# CFI (Complement factor I), Sus scrofa

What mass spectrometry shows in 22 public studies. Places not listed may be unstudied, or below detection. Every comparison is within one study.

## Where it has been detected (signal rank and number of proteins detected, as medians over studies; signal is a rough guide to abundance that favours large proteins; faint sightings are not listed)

blood plasma; no. 81 of 1000 (1 study)
cerebrospinal fluid; no. 78 of 740 (1 study)
blood serum; no. 77 of 320 (1 study)
breast; no. 400 of 2200 (1 study)
lung; no. 700 of 6100 (1 study)
right atrium; no. 1300 of 5200 (1 study)
lung upper lobe; no. 1000 of 2900 (1 study)
left atrium; no. 1500 of 5200 (1 study)
left ventricle; no. 1500 of 5000 (1 study)
lung; no. 1400 of 4600 (1 study)
fermented sausage (Sus scrofa with Lactococcus lactis); no. 970 of 1900 (1 study)
right ventricle; no. 1600 of 5000 (1 study)
lung lower lobe; no. 1300 of 3200 (1 study)
liver; no. 1400 of 3700 (2 studies, 1300 to 1600)
ileum; no. 1500 of 3300 (1 study)
pituitary gland; no. 2000 of 6400 (1 study)
proximal colon; no. 1600 of 3500 (1 study)
heart; no. 1500 of 2400 (1 study)
heart left ventricle; no. 1800 of 3500 (1 study)
duodenum; no. 2200 of 3500 (1 study)
skeletal muscle; no. 2100 of 3000 (1 study)
pancreas; no. 3200 of 6500 (2 studies, 3000 to 3400)
longissimus dorsi muscle; no. 3300 of 5100 (1 study)
anterior pituitary cells; no. 4100 of 6400 (1 study)

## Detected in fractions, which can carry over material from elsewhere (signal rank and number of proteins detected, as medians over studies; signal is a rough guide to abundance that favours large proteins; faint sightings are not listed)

blood plasma, depleted of abundant proteins; no. 69 of 1100 (1 study)
blood serum, depleted of abundant proteins; no. 76 of 390 (1 study)

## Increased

longissimus dorsi muscle of large-body Lijiang pigs | 6 months vs 0 months old, large-body Lijiang pigs | 4.1-fold (n=3)
longissimus dorsi muscle of small-body Lijiang pigs | 6 months vs 0 months old, small-body Lijiang pigs | 1.6-fold (n=3)
skeletal muscle (tibialis cranialis) of 3.5-month-old pigs | Duchenne muscular dystrophy model (DMD exon 52 deletion) vs wild type | 1.8-fold (n=3)

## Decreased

blood plasma of female Yorkshire pigs depleted of abundant proteins, 36 h into the experiment | abdominal sepsis with early APRV vs sham laparotomy | 1.8-fold (n=4)